## Plasma amino acids in 5-FU-treated CT26 tumour-bearing mice with added BST204 (200 mg/kg)

In BALB/c mice carrying CT26 colon carcinoma, 5-fluorouracil (5-FU) was combined with oral BST204, a ginseng-derived preparation, at 200 mg/kg. These mice are compared with mice that received 5-FU alone. 5-FU, a thymidylate synthase inhibitor, produces cachexia in this model. Plasma amino acids and biogenic amines were measured by targeted LC-MS/MS.

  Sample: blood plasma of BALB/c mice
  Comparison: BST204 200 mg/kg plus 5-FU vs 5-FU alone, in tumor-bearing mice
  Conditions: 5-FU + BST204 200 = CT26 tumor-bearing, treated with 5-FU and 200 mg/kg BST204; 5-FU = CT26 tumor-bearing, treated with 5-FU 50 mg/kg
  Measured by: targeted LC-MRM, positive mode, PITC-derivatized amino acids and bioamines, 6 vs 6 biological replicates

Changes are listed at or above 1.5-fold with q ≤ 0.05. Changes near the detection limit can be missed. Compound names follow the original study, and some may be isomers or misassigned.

Of 21 compounds tested, 2 were higher and 2 lower in “5-FU + BST204 200” than in “5-FU”.

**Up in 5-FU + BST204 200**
4-Hydroxyproline: 1.8-fold; Alanine: 1.7-fold.

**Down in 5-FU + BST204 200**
Methionine sulfoxide: 1.8-fold; Histamine: 1.6-fold.

With BST204, plasma 4-hydroxyproline and alanine are higher and methionine sulfoxide and histamine are lower. Much the same pattern is seen at the lower BST204 dose.